# Homo sapiens SPARC – SPARC (entries 1 to 282 of 847)

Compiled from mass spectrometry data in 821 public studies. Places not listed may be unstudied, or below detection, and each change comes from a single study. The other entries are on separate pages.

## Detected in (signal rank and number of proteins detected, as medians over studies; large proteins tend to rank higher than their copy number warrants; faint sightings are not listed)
choroid plexus organoids  rank 30 of 6300 (1 study)
amniotic fluid cells  rank 48 of 1800 (3 studies, 41 to 860)
iPSC-derived astrocytes (Homo sapiens with JC polyomavirus)  rank 130 of 7600 (1 study)
IMR-90 cells  rank 150 of 7500 (1 study)
blood platelets  rank 100 of 2600 (4 studies, 80 to 120)
endothelial colony forming cells  rank 190 of 8300 (1 study)
induced hepatocytes  rank 160 of 5900 (1 study)
outer annulus fibrosus  rank 90 of 1500 (1 study)
dentin  rank 27 of 120 (1 study)
iPSC-derived endothelial cells  rank 200 of 6700 (1 study)
cardiac endothelial cells  rank 230 of 8400 (1 study)
platelets  rank 160 of 3100 (7 studies, 70 to 610)
lentoid bodies  rank 280 of 8700 (1 study)
blood outgrowth endothelial cells  rank 280 of 8300 (1 study)
liver endothelial cells  rank 300 of 8400 (1 study)
NCH82 cells  rank 160 of 2600 (1 study)
tooth dentine  rank 37 of 120 (1 study)
inner annulus fibrosus  rank 110 of 970 (1 study)
hepatic stellate cells  rank 280 of 6400 (1 study)
lung endothelial cells  rank 330 of 8500 (1 study)
kidney endothelial cells  rank 340 of 8500 (1 study)
astrocytes (Homo sapiens with Human immunodeficiency virus 1 with Severe acute respiratory syndrome coronavirus 2)  rank 300 of 5600 (1 study)
myotubes  rank 210 of 2500 (3 studies, 120 to 1700)
bone marrow mesenchymal stromal cells  rank 290 of 4800 (2 studies, 190 to 390)
cortex-derived Silk-Ovarioids  rank 100 of 580 (1 study)
bone marrow mesenchymal progenitor cells  rank 250 of 3500 (1 study)
myoblasts  rank 230 of 2700 (2 studies, 120 to 330)
cultured adipocytes  rank 340 of 6000 (1 study)
astrocytes (Homo sapiens with Severe acute respiratory syndrome coronavirus 2)  rank 340 of 5600 (1 study)
NP/inner annulus fibrosus  rank 140 of 990 (1 study)
medulla-derived Silk-Ovarioids  rank 110 of 580 (1 study)
brain endothelial cells  rank 430 of 8500 (1 study)
mesenchymal stem cells  rank 330 of 4800 (4 studies, 210 to 540)
dermal fibroblasts  rank 340 of 5000 (9 studies, middle half 250 to 480)
cytotrophoblast progenitor cells  rank 260 of 2900 (1 study)
adipose-derived stem cells  rank 290 of 3100 (1 study)
nucleus pulposus  rank 150 of 830 (1 study)
cerebrospinal fluid  rank 150 of 730 (30 studies, middle half 120 to 180)
leukocytes  rank 180 of 880 (1 study)
aqueous humor  rank 170 of 740 (6 studies, 77 to 290)
lymph node perfusate  rank 250 of 1500 (1 study)
HMC3 cells  rank 600 of 8100 (2 studies, 310 to 880)
coronary artery endothelial cells  rank 420 of 3900 (4 studies, 340 to 540)
granulosa cells  rank 430 of 4000 (4 studies, 300 to 750)
KGN cells  rank 440 of 4100 (3 studies, 410 to 450)
aortic endothelial cells  rank 550 of 6100 (2 studies, 310 to 790)
myoblasts (Homo sapiens with Zika virus)  rank 410 of 3300 (1 study)
aortic valve  rank 450 of 3800 (1 study)
astrocytes  rank 500 of 4800 (2 studies, 260 to 750)
HUVEC  rank 580 of 6300 (6 studies, 270 to 860)
patient-derived glioblastoma cells  rank 470 of 4100 (1 study)
HFFF2 cells  rank 620 of 6700 (1 study)
olfactory neuroepithelial cells  rank 430 of 2900 (1 study)
coronary artery smooth muscle cells  rank 480 of 3600 (2 studies, 250 to 710)
H226 cells  rank 450 of 3100 (1 study)
BJ fibroblasts  rank 420 of 2500 (1 study)
bone marrow-derived mesenchymal stromal cells  rank 220 of 650 (1 study)
cardiac fibroblasts  rank 480 of 3200 (2 studies, 290 to 670)
A375R cells  rank 640 of 5600 (1 study)
kidney tubular epithelial cells  rank 820 of 9200 (1 study)
bone marrow mesenchymal stem cells  rank 560 of 4000 (3 studies, 240 to 2100)
ReN-derived astrocytes  rank 430 of 2300 (1 study)
BLM cells  rank 790 of 7700 (1 study)
iPSC-derived astrocytes  rank 750 of 6800 (4 studies, 210 to 1200)
internal thoracic artery endothelial cells  rank 510 of 3000 (1 study)
aortic smooth muscle cells  rank 680 of 5300 (1 study)
HFF-1 cells (Homo sapiens with Monkeypox virus)  rank 510 of 3000 (1 study)
PEO1 cells  rank 750 of 6300 (1 study)
skull bone marrow  rank 630 of 4300 (1 study)
vitreous humor  rank 240 of 600 (4 studies, 180 to 270)
hTERT-BJ-5ta fibroblasts  rank 470 of 2300 (1 study)
1BR3-hTERT cells  rank 850 of 7400 (1 study)
iPSC-derived myoblasts  rank 750 of 5700 (1 study)
liver sinusoidal endothelial cells  rank 820 of 6800 (1 study)
differentiated neurons  rank 570 of 3200 (1 study)
SGBS preadipocytes  rank 510 of 2600 (1 study)
seroma fluid  rank 150 of 210 (1 study)
U251 cells  rank 750 of 5400 (3 studies, 730 to 2300)
vertebral bone  rank 190 of 360 (1 study)
COR-L24 cells  rank 950 of 8500 (1 study)
pancreatic tumor stroma  rank 450 of 1900 (1 study)
Hs 578T cells  rank 770 of 5600 (2 studies, 640 to 910)
SU-DIPGXIII cells  rank 560 of 2600 (1 study)
testicular peritubular cells  rank 550 of 2600 (2 studies, 400 to 710)
carotid artery  rank 510 of 2200 (1 study)
umbilical vein endothelial cells  rank 820 of 5600 (4 studies, 680 to 2200)
synovial fibroblasts  rank 700 of 4100 (2 studies, 430 to 970)
Tig120 fibroblasts  rank 660 of 3500 (1 study)
SK-MEL-147 cells  rank 1000 of 8000 (1 study)
dental pulp stem cells  rank 750 of 4400 (1 study)
skull  rank 750 of 4200 (2 studies, 670 to 840)
LP-1 cells  rank 1100 of 8100 (1 study)
skeletal muscle myotubes  rank 680 of 3400 (2 studies, 460 to 910)
blood serum  rank 240 of 440 (11 studies, middle half 210 to 290)
menstrual blood-derived mesenchymal stem cells  rank 420 of 1300 (1 study)
adipocytes  rank 740 of 3700 (2 studies, 580 to 900)
thrombus  rank 510 of 1800 (2 studies, 410 to 610)
MRC-5 cells (Homo sapiens with Simian adenovirus Y25 with Severe acute respiratory syndrome coronavirus 2)  rank 950 of 5900 (1 study)
SK-MEL-239 cells  rank 850 of 4700 (1 study)
differentiated neural progenitor cells  rank 960 of 5900 (1 study)
SNU-423 cells  rank 1000 of 6600 (1 study)
articular cartilage  rank 320 of 630 (3 studies, 250 to 320)
SK-HEP-1 cells  rank 760 of 3600 (1 study)
glioblastoma cells  rank 880 of 4800 (6 studies, 160 to 2500)
brain microvascular endothelial cells  rank 890 of 4900 (5 studies, 560 to 1700)
mesangial cells  rank 1100 of 6800 (1 study)
NCI-H1650 cells  rank 750 of 3300 (1 study)
BJ-5ta cells  rank 1000 of 6400 (1 study)
skin fibroblasts  rank 850 of 4100 (9 studies, middle half 550 to 960)
cholangiocytes  rank 1100 of 7500 (1 study)
neural stem cells  rank 1200 of 8400 (2 studies, 700 to 1700)
pericytes (Homo sapiens with Severe acute respiratory syndrome coronavirus 2)  rank 1100 of 6500 (1 study)
SK-MEL-28 cells  rank 1100 of 7000 (2 studies, 820 to 1400)
cardiac microtissue  rank 780 of 3300 (1 study)
pancreatic tumor  rank 970 of 5100 (4 studies, 730 to 1200)
oral squamous cell carcinoma  rank 920 of 4600 (1 study)
midbrain organoids  rank 1100 of 6300 (1 study)
blood plasma  rank 340 of 600 (12 studies, middle half 220 to 430)
LGG275 astrocytoma cells  rank 1000 of 5300 (1 study)
meibomian gland carcinoma cells  rank 860 of 3800 (1 study)
pericytes (Homo sapiens with Human immunodeficiency virus 1 with Severe acute respiratory syndrome coronavirus 2)  rank 1100 of 6500 (1 study)
trigeminal ganglion  rank 670 of 2300 (1 study)
fibroblasts  rank 1100 of 5700 (6 studies, 580 to 1700)
glioma stem cells  rank 1200 of 7000 (3 studies, 870 to 1600)
cartilage chondrocytes  rank 790 of 3100 (1 study)
subcutaneous adipose tissue  rank 790 of 3100 (4 studies, 490 to 920)
C-28/I2 cells  rank 880 of 3800 (1 study)
osteoblasts  rank 1200 of 7100 (1 study)
follicular fluid  rank 450 of 980 (1 study)
thoracic aorta  rank 1200 of 6800 (1 study)
MD55A3 cells  rank 1300 of 7700 (1 study)
sonicate fluid  rank 640 of 1900 (2 studies, 580 to 690)
Hs68 cells  rank 500 of 1200 (1 study)
femoral artery  rank 900 of 3600 (1 study)
LX-2 cells  rank 1300 of 7300 (2 studies, 1200 to 1300)
Ewing sarcoma cells  rank 1300 of 7300 (1 study)
WPMY-1 cells  rank 830 of 3100 (1 study)
head and neck squamous cell carcinoma tumor  rank 1400 of 9200 (1 study)
ACHN cells  rank 880 of 3400 (1 study)
hTERT RPE-1 cells  rank 1300 of 7100 (3 studies, 560 to 1600)
pheochromocytoma cells  rank 920 of 3600 (1 study)
peripheral blood mononuclear cells  rank 1200 of 6300 (3 studies, 190 to 1500)
brown adipocytes  rank 860 of 3100 (1 study)
MO3.13 cells  rank 690 of 2000 (3 studies, 640 to 1300)
HPNE cells  rank 1100 of 4900 (1 study)
foreskin fibroblasts  rank 850 of 3000 (3 studies, 530 to 960)
DKFZ-BT66 cells  rank 1200 of 5700 (1 study)
neuroepithelial stem cells  rank 900 of 3200 (1 study)
iPSC-derived midbrain dopaminergic neurons  rank 1300 of 6800 (2 studies, 290 to 2300)
WI-38 cells  rank 800 of 2500 (1 study)
retinal pigment epithelium  rank 1400 of 7100 (1 study)
bone marrow stromal stem cells  rank 980 of 3700 (1 study)
A-498 cells  rank 1200 of 5300 (2 studies, 980 to 1400)
brain  rank 1200 of 5700 (2 studies, 670 to 1800)
HFF-1 cells  rank 1100 of 4700 (4 studies, 370 to 2400)
articular chondrocytes  rank 1400 of 7200 (1 study)
kidney organoids  rank 1000 of 3800 (2 studies, 700 to 1400)
valve interstitial cells  rank 1400 of 7600 (1 study)
embryoid bodies  rank 1400 of 7200 (1 study)
SNU-387 cells  rank 1300 of 6300 (2 studies, 850 to 1800)
MDA-MB-415 cells  rank 1100 of 4000 (1 study)
MRC-5 cells  rank 1000 of 3500 (3 studies, 470 to 1500)
ARPE-19 cells  rank 1400 of 6600 (2 studies, 320 to 2400)
endothelial cells  rank 870 of 2700 (2 studies, 290 to 1400)
RH36 cells  rank 1100 of 4300 (1 study)
RD cells  rank 1500 of 7700 (2 studies, 1300 to 1700)
GAMG cells  rank 1400 of 7000 (2 studies, 970 to 1900)
teratoma  rank 1000 of 3400 (1 study)
amnion  rank 800 of 2100 (1 study)
synovial membrane  rank 1500 of 7000 (1 study)
drain fluid  rank 670 of 1500 (1 study)
iPSC-derived retinal pigment epithelium  rank 1500 of 7600 (1 study)
endometrial stromal cells  rank 630 of 1300 (1 study)
pleura  rank 1300 of 5500 (1 study)
cancer-associated fibroblasts  rank 1500 of 6700 (2 studies, 200 to 2800)
HFFF-TERT fibroblasts  rank 1500 of 6900 (2 studies)
WM239A cells  rank 1500 of 7200 (1 study)
melanoma tumor  rank 950 of 2700 (1 study)
iPSC-derived cardiomyocyte differentiation culture  rank 1200 of 4400 (1 study)
iPSC-derived podocytes  rank 1100 of 3400 (1 study)
A375 cells  rank 1400 of 5800 (13 studies, middle half 1000 to 1600)
blastocyst  rank 1400 of 5800 (1 study)
placenta barrier model  rank 1500 of 7000 (1 study)
HT-1080 cells  rank 1300 of 5000 (5 studies, 1100 to 1400)
pericytes  rank 1500 of 6500 (1 study)
iPSC-derived cardiomyocytes  rank 1500 of 6400 (4 studies, 280 to 1700)
placenta  rank 850 of 2000 (2 studies, 790 to 910)
high-grade glioma  rank 1100 of 3500 (2 studies, 730 to 1500)
ovarian tumor  rank 1600 of 7300 (3 studies, 1000 to 2100)
MelJuSo cells  rank 1400 of 5000 (2 studies, 640 to 2100)
monocyte-derived macrophages  rank 1200 of 3900 (4 studies, 450 to 2500)
AC16 cells (Homo sapiens with Severe acute respiratory syndrome coronavirus 2)  rank 1300 of 4400 (1 study)
cerebral organoids  rank 1500 of 5700 (8 studies, middle half 1200 to 1800)
N/TERT-1 keratinocytes  rank 1600 of 6900 (1 study)
CuFi-5 cells  rank 1200 of 3700 (1 study)
Caki-1 cells  rank 1200 of 3400 (1 study)
carotid atherosclerotic plaque  rank 1100 of 3000 (2 studies)
paraganglioma  rank 1200 of 3500 (1 study)
MEL202 R625G-DEG cells  rank 1800 of 7900 (1 study)
PANC-1 and stellate cell co-culture  rank 950 of 2200 (1 study)
surgical drain fluid  rank 830 of 1700 (1 study)
NT2-D1 cells  rank 1400 of 4800 (1 study)
liver metastasis  rank 1700 of 7000 (1 study)
fibroblasts (Homo sapiens with Murine respirovirus)  rank 1700 of 7300 (1 study)
GSC456 glioblastoma stem cells  rank 1700 of 7000 (1 study)
lung tumor  rank 1700 of 6600 (3 studies, 1300 to 2600)
3D intestinal model  rank 670 of 1100 (1 study)
CD4+CCR6+ T cells  rank 1400 of 5000 (1 study)
bone marrow stromal cells  rank 1100 of 2800 (2 studies)
HSMM-C3 cells  rank 1300 of 4100 (1 study)
hESC-derived organoids  rank 1800 of 7200 (1 study)
glioblastoma stem cells  rank 1100 of 2900 (2 studies, 1000 to 1200)
myospheres  rank 1100 of 2500 (1 study)
skin  rank 1400 of 4200 (6 studies, 620 to 2800)
brain organoids (Homo sapiens with Oropouche virus)  rank 1600 of 5200 (1 study)
hepatic progenitor cells  rank 1300 of 3400 (1 study)
dermis  rank 1100 of 2500 (2 studies, 400 to 1800)
QH cells  rank 1300 of 3500 (1 study)
ECRF24 cells  rank 1300 of 3300 (1 study)
LN-229 cells  rank 720 of 1100 (1 study)
pelvis  rank 1600 of 5400 (1 study)
substantia nigra  rank 1600 of 5000 (2 studies, 1200 to 2000)
ERα-CALUX cells  rank 1500 of 4700 (1 study)
medulla oblongata  rank 1200 of 2900 (1 study)
craniopharyngioma  rank 1300 of 3600 (1 study)
ME-1 cells  rank 1700 of 5800 (1 study)
bile duct  rank 1500 of 4600 (1 study)
2102Ep cells  rank 1300 of 3200 (1 study)
HFFF-TERT fibroblasts (Homo sapiens with human cytomegalovirus)  rank 1700 of 5800 (1 study)
HFFF-TERT fibroblasts (Homo sapiens with Vaccinia virus)  rank 1900 of 6900 (2 studies, 1300 to 2400)
DKFZ-BT40 cells  rank 1700 of 5600 (1 study)
stem cell-derived cardiomyocyte aggregates  rank 1400 of 4000 (1 study)
medulloblastoma  rank 2000 of 7700 (2 studies, 1600 to 2400)
BT40 cells  rank 1600 of 4600 (1 study)
glioblastoma tumor  rank 1300 of 3100 (1 study)
metastatic pancreatic ductal adenocarcinoma tumor  rank 1900 of 7000 (1 study)
uterine fluid  rank 1100 of 2400 (1 study)
colorectal cancer organoid cells  rank 1600 of 4700 (2 studies, 1200 to 1900)
germinal vesicle oocytes  rank 1800 of 6000 (1 study)
3D intestinal model (Homo sapiens with Entamoeba histolytica)  rank 820 of 1200 (1 study)
SaOS-2 cells  rank 1700 of 5400 (2 studies, 1600 to 1800)
visceral adipose tissue  rank 1100 of 2300 (3 studies, 740 to 1300)
fibroblasts (Homo sapiens with Human betaherpesvirus 5)  rank 2000 of 6900 (1 study)
SCC13 cells  rank 1600 of 4400 (1 study)
pancreatic stroma  rank 1700 of 5300 (1 study)
mural thrombus  rank 1000 of 1700 (1 study)
induced pluripotent stem cells  rank 2100 of 7300 (17 studies, middle half 1700 to 2700)
3D bone model  rank 1400 of 3300 (1 study)
monocytes  rank 1300 of 3000 (1 study)
NCI-H1975 cells  rank 2200 of 7900 (1 study)
U2OS cells  rank 2000 of 6400 (15 studies, middle half 1400 to 2400)
infrarenal aorta  rank 1200 of 2300 (1 study)
BEAS-2B cells  rank 1800 of 5200 (2 studies, 1600 to 2000)
bone marrow plasma cells  rank 1300 of 2800 (1 study)
iPSC-derived cardiac cells  rank 2100 of 6800 (1 study)
BT-549 cells  rank 1900 of 5900 (4 studies, 1000 to 3900)
DAOY cells  rank 1900 of 5900 (2 studies, 1500 to 2400)
cardiac organoids  rank 1800 of 5200 (2 studies, 1200 to 2400)
SF188 cells  rank 1300 of 2800 (1 study)
KURAMOCHI cells  rank 1800 of 5100 (1 study)
U-87 MG cells  rank 2200 of 7400 (3 studies, 1500 to 4200)
RPE1 cells  rank 1600 of 3800 (4 studies, 1300 to 1800)
colon  rank 2000 of 5800 (2 studies, 860 to 3100)
vertebra  rank 2000 of 5700 (1 study)
type 2 skeletal muscle fibers  rank 1200 of 1900 (1 study)
HBLAK cells  rank 1300 of 2400 (1 study)
medulloblastoma tumor  rank 2400 of 8300 (1 study)
dermal microvascular endothelial cells  rank 2200 of 6500 (1 study)
cortical neurons  rank 1300 of 2200 (1 study)
cancer cell lines  rank 2300 of 7300 (1 study)
breast tumor  rank 1500 of 3100 (6 studies, 780 to 4000)
fibroblasts (Homo sapiens with human cytomegalovirus)  rank 2300 of 6600 (1 study)
HFFF-TERT fibroblasts (Homo sapiens with Human betaherpesvirus 5)  rank 2300 of 7000 (2 studies, 1500 to 3200)
cortical organoids  rank 2000 of 4900 (3 studies, 1500 to 2600)
451Lu cells  rank 1800 of 4000 (1 study)
iPSC-derived neural cells  rank 2600 of 8300 (1 study)
intracellular in epithelial cells (Pseudomonas aeruginosa with Homo sapiens)  rank 1900 of 4200 (1 study)
hepatocyte-like cells  rank 1600 of 3300 (1 study)
colon organoids  rank 2400 of 6800 (1 study)
induced neurons  rank 2400 of 6700 (4 studies, 2000 to 4600)
iPSC-derived macrophages  rank 1800 of 3700 (3 studies, 1300 to 2500)
melanoma  rank 2500 of 7300 (3 studies, 400 to 3500)